== Glycine max G6PDH2, Glucose-6-phosphate 1-dehydrogenase ==

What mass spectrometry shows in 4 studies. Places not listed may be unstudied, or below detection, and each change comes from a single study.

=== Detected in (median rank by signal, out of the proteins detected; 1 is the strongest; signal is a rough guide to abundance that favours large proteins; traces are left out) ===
• root — rank 370 of 5500 (1 study)
• alternative protein food — rank 850 of 4300 (1 study)
• seed — rank 880 of 3500 (1 study)
• radicle — rank 1800 of 3100 (1 study)